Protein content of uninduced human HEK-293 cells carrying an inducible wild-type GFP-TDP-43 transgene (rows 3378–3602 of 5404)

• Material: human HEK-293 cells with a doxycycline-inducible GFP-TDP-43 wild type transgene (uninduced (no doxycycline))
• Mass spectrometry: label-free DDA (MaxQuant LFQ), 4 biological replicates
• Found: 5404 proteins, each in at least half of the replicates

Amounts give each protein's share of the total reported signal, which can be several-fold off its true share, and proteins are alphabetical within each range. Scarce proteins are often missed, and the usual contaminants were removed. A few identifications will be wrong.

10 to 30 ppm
• AFG2A ATPase family gene 2 protein homolog A
• AIDA Axin interactor, dorsalization-associated protein
• ANAPC16 Anaphase-promoting complex subunit 16
• ANKMY2 Ankyrin repeat and MYND domain-containing protein 2
• ANXA3 Annexin A3
• ANXA4 Annexin A4
• ARL8A ADP-ribosylation factor-like protein 8A
• ATAD5 ATPase family AAA domain-containing protein 5
• ATE1 Arginyl-tRNA--protein transferase 1
• ATG5 Autophagy protein 5
• ATP11C Phospholipid-transporting ATPase IG
• ATP5MF ATP synthase F(0) complex subunit f, mitochondrial
• ATXN7L3B Ataxin-7-like protein 3B
• BCAT2 Branched-chain-amino-acid aminotransferase, mitochondrial
• BCKDK Branched-chain alpha-ketoacid dehydrogenase kinase
• BCL2L13 Bcl-2-like protein 13
• BET1 BET1 homolog
• BIRC5 Baculoviral IAP repeat-containing protein 5
• BORCS5 BLOC-1-related complex subunit 5
• BRAP BRCA1-associated protein
• BRD1 Bromodomain-containing protein 1
• BRK1 Protein BRICK1
• C19orf47 Uncharacterized protein C19orf47
• C1orf122 Uncharacterized protein C1orf122
• C1orf50 Uncharacterized protein C1orf50
• C2CD5 C2 domain-containing protein 5
• C8orf33 UPF0488 protein C8orf33
• C9orf78 Splicing factor C9orf78
• CA8 Carbonic anhydrase-related protein
• CAMSAP1 Calmodulin-regulated spectrin-associated protein 1
• CASP7 Caspase-7
• CBL E3 ubiquitin-protein ligase CBL
• CBLL1 E3 ubiquitin-protein ligase Hakai
• CBX8 Chromobox protein homolog 8
• CCDC25 Coiled-coil domain-containing protein 25
• CCDC93 Coiled-coil domain-containing protein 93
• CDC20 Cell division cycle protein 20 homolog
• CDCA2 Cell division cycle-associated protein 2
• CDKN2C Cyclin-dependent kinase 4 inhibitor C
• CEP192 Centrosomal protein of 192 kDa
• CERT1 Ceramide transfer protein
• CHEK1 Serine/threonine-protein kinase Chk1
• CHID1 Chitinase domain-containing protein 1
• CNOT11 CCR4-NOT transcription complex subunit 11
• COX15 Heme A synthase COX15
• CRMP1 Dihydropyrimidinase-related protein 1
• CSNK1A1/CSNK1A1L Casein kinase I isoform alpha
• CSNK1E Casein kinase I isoform epsilon
• CTDSPL2 CTD small phosphatase-like protein 2
• CTH Cystathionine gamma-lyase
• CTSL Procathepsin L
• CUEDC2 CUE domain-containing protein 2
• CWC22 Pre-mRNA-splicing factor CWC22 homolog
• DAG1 Dystroglycan 1
• DCAF8 DDB1- and CUL4-associated factor 8
• DCPS m7GpppX diphosphatase
• DERA Deoxyribose-phosphate aldolase
• DHODH Dihydroorotate dehydrogenase (quinone), mitochondrial
• DHRS7B Dehydrogenase/reductase SDR family member 7B
• DHX57 Putative ATP-dependent RNA helicase DHX57
• DNAAF10 Dynein axonemal assembly factor 10
• DNAJC1 DnaJ homolog subfamily C member 1
• DONSON Protein downstream neighbor of Son
• DSN1 Kinetochore-associated protein DSN1 homolog
• DUSP12 Dual specificity protein phosphatase 12
• EAPP E2F-associated phosphoprotein
• ECSIT Evolutionarily conserved signaling intermediate in Toll pathway, mitochondrial
• EIF4ENIF1 Eukaryotic translation initiation factor 4E transporter
• EP400 E1A-binding protein p400
• ERI3 ERI1 exoribonuclease 3
• ERICH5 Glutamate-rich protein 5
• FAM98A Protein FAM98A
• FLYWCH2 FLYWCH family member 2
• FNBP1L Formin-binding protein 1-like
• FNBP4 Formin-binding protein 4
• FNDC3A Fibronectin type-III domain-containing protein 3A
• FTL Ferritin light chain
• GAMT Guanidinoacetate N-methyltransferase
• GCA Grancalcin
• GHITM Growth hormone-inducible transmembrane protein
• GLTP Glycolipid transfer protein
• GM2A Ganglioside GM2 activator
• GMNN Geminin
• GNAI1 Guanine nucleotide-binding protein G(i) subunit alpha-1
• GOLPH3L Golgi phosphoprotein 3-like
• GOSR1 Golgi SNAP receptor complex member 1
• GOSR2 Golgi SNAP receptor complex member 2
• GPALPP1 GPALPP motifs-containing protein 1
• GPATCH11 G patch domain-containing protein 11
• GTF2H2C/GTF2H2 General transcription factor IIH subunit 2-like protein
• HAUS4 HAUS augmin-like complex subunit 4
• HELZ Probable helicase with zinc finger domain
• HIKESHI Protein Hikeshi
• HIP1 Huntingtin-interacting protein 1
• HMG20A High mobility group protein 20A
• HMGCL Hydroxymethylglutaryl-CoA lyase, mitochondrial
• HOMER1 Homer protein homolog 1
• HOXA10 Homeobox protein Hox-A10
• HS2ST1 Heparan sulfate 2-O-sulfotransferase 1
• HSPA2 Heat shock-related 70 kDa protein 2
• INPPL1 Phosphatidylinositol 3,4,5-trisphosphate 5-phosphatase 2
• IPO13 Importin-13
• IQGAP3 Ras GTPase-activating-like protein IQGAP3
• ISG20L2 Interferon-stimulated 20 kDa exonuclease-like 2
• ITCH E3 ubiquitin-protein ligase Itchy homolog
• ITGA6 Integrin alpha-6
• KHDRBS3 KH domain-containing, RNA-binding, signal transduction-associated protein 3
• KIAA0319L Dyslexia-associated protein KIAA0319-like protein
• KIAA1671 Uncharacterized protein KIAA1671
• KIF1B Kinesin-like protein KIF1B
• KLHL15 Kelch-like protein 15
• KNL1 Outer kinetochore KNL1 complex subunit KNL1
• LLPH Protein LLP homolog
• LNPK Endoplasmic reticulum junction formation protein lunapark
• LSM14B Protein LSM14 homolog B
• MAP1S Microtubule-associated protein 1S
• MARK3 MAP/microtubule affinity-regulating kinase 3
• MARS2 Methionine--tRNA ligase, mitochondrial
• MBLAC2 Acyl-coenzyme A thioesterase MBLAC2
• MCCC1 Methylcrotonoyl-CoA carboxylase subunit alpha, mitochondrial
• MECP2 Methyl-CpG-binding protein 2
• MED14 Mediator of RNA polymerase II transcription subunit 14
• MED27 Mediator of RNA polymerase II transcription subunit 27
• MICU2 Calcium uptake protein 2, mitochondrial
• MINPP1 Multiple inositol polyphosphate phosphatase 1
• MOCS2 Molybdopterin synthase catalytic subunit
• MPP2 MAGUK p55 subfamily member 2
• MRPL2 Large ribosomal subunit protein uL2m
• MRPL42 Large ribosomal subunit protein mL42
• MTERF3 Transcription termination factor 3, mitochondrial
• NACC1 Nucleus accumbens-associated protein 1
• NCAPG2 Condensin-2 complex subunit G2
• NCAPH2 Condensin-2 complex subunit H2
• NDRG2 Protein NDRG2
• NDUFB4 NADH dehydrogenase [ubiquinone] 1 beta subcomplex subunit 4
• NEFL Neurofilament light polypeptide
• NIPSNAP3A Protein NipSnap homolog 3A
• NIT1 Deaminated glutathione amidase
• NUDT2 Bis(5'-nucleosyl)-tetraphosphatase [asymmetrical]
• NXT1 NTF2-related export protein 1
• ORC5 Origin recognition complex subunit 5
• OSBPL3 Oxysterol-binding protein-related protein 3
• OTULIN Ubiquitin thioesterase otulin
• PARVA Alpha-parvin
• PATL1 Protein PAT1 homolog 1
• PAXIP1 PAX-interacting protein 1
• PBX2 Pre-B-cell leukemia transcription factor 2
• PCLAF PCNA-associated factor
• PDCD2 Programmed cell death protein 2
• PEX3 Peroxisomal biogenesis factor 3
• PHKB Phosphorylase b kinase regulatory subunit beta
• PI4KB Phosphatidylinositol 4-kinase beta
• PIK3C3 Phosphatidylinositol 3-kinase catalytic subunit type 3
• PODXL Podocalyxin
• POLD3 DNA polymerase delta subunit 3
• POLR2G DNA-directed RNA polymerase II subunit RPB7
• PPCS Phosphopantothenate--cysteine ligase
• PPP6C Serine/threonine-protein phosphatase 6 catalytic subunit
• PRKACB/PRKACA cAMP-dependent protein kinase catalytic subunit beta
• PRPS2 Ribose-phosphate pyrophosphokinase 2
• PSPH Phosphoserine phosphatase
• PTER N-acetyltaurine hydrolase
• PTP4A2/PTP4A1 Protein tyrosine phosphatase type IVA 2
• RAB5A Ras-related protein Rab-5A
• RAF1 RAF proto-oncogene serine/threonine-protein kinase
• RALB Ras-related protein Ral-B
• RANGRF Ran guanine nucleotide release factor
• RAP1A Ras-related protein Rap-1A
• RBM5 RNA-binding protein 5
• RBX1 E3 ubiquitin-protein ligase RBX1
• RETSAT All-trans-retinol 13,14-reductase
• RIC8A Chaperone Ric-8A
• RP2 Protein XRP2
• RPAP2 Putative RNA polymerase II subunit B1 CTD phosphatase RPAP2
• RPL26L1 Ribosomal protein uL24-like
• RPTOR Regulatory-associated protein of mTOR
• RRP15 RRP15-like protein
• RRP36 Ribosomal RNA processing protein 36 homolog
• RTTN Rotatin
• SACS Sacsin
• SH3GL2 Endophilin-A1
• SLC19A1 Reduced folate transporter
• SLC25A12 Electrogenic aspartate/glutamate antiporter SLC25A12, mitochondrial
• SMC6 Structural maintenance of chromosomes protein 6
• SMG1 Serine/threonine-protein kinase SMG1
• SMYD5 Protein-lysine N-trimethyltransferase SMYD5
• SNAPIN SNARE-associated protein Snapin
• SNF8 Vacuolar-sorting protein SNF8
• SNUPN Snurportin-1
• SPAG7 Sperm-associated antigen 7
• SPC25 Kinetochore protein Spc25
• SPTLC2 Serine palmitoyltransferase 2
• SRCAP Helicase SRCAP
• STBD1 Starch-binding domain-containing protein 1
• STRIP1 Striatin-interacting protein 1
• STX17 Syntaxin-17
• SUN2 SUN domain-containing protein 2
• TFAP4 Transcription factor AP-4
• THG1L Probable tRNA(His) guanylyltransferase
• THTPA Thiamine-triphosphatase
• TIMM23/TIMM23B Mitochondrial import inner membrane translocase subunit Tim23
• TOM1L2 TOM1-like protein 2
• TPMT Thiopurine S-methyltransferase
• TPP1 Tripeptidyl-peptidase 1
• TRIP4 Activating signal cointegrator 1
• TSPYL1 Testis-specific Y-encoded-like protein 1
• TUT7 Terminal uridylyltransferase 7
• UBE4B Ubiquitin conjugation factor E4 B
• UBQLN4 Ubiquilin-4
• UQCRH Cytochrome b-c1 complex subunit 6, mitochondrial
• USP13 Ubiquitin carboxyl-terminal hydrolase 13
• UTP11 Probable U3 small nucleolar RNA-associated protein 11
• VMP1 Vacuole membrane protein 1
• VPS51 Vacuolar protein sorting-associated protein 51 homolog
• YBEY Endoribonuclease YbeY
• YTHDF1 YTH domain-containing family protein 1
• ZC3H7A Zinc finger CCCH domain-containing protein 7A
• ZCCHC3 Zinc finger CCHC domain-containing protein 3
• ZFAND1 AN1-type zinc finger protein 1
• ZGPAT Zinc finger CCCH-type with G patch domain-containing protein
• ZNF106 Zinc finger protein 106
• ZNF462 Zinc finger protein 462
• ZNF629 Zinc finger protein 629
• ZNF703 Zinc finger protein 703
• ZNG1A/ZNG1B/ZNG1E/… Zinc-regulated GTPase metalloprotein activator 1A